Staphylococcus aureus Alkaline shock response membrane anchor protein AmaP (SAUSA300_2144) [A0A0H2XI39]

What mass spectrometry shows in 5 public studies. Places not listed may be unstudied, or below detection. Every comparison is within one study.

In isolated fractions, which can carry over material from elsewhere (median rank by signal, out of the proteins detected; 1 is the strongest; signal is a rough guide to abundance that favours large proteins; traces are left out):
• cultured cells, cell surface [#30 of 560 (1 study)]
• cultured cells, culture medium [#250 of 950 (2 studies, 140 to 360)]

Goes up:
• cells of Staphylococcus aureus USA300 LAC grown in TSB | 16 h vs 3 h of growth | 2.5-fold (n=4)
• secreted proteins from Staphylococcus aureus USA300 LAC cultures grown in TSB | 16 h vs 3 h of growth | 7.4-fold (n=4)
• Staphylococcus aureus JE2 (MRSA) cultures grown on agar | growth on bovine serum vs growth on BHI | 2.8-fold (n=5)
• Staphylococcus aureus JE2 (MRSA) cultures grown on agar | growth in milk vs growth on BHI | 6.2-fold (n=5)
• Staphylococcus aureus JE2 (MRSA) cultures grown on agar | growth in milk vs growth on bovine serum | 2.4-fold (n=5)

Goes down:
• Staphylococcus aureus USA300 Lac (JE2) cells | 6 µM L15 (5 h) vs DMSO | 2.3-fold (n=4)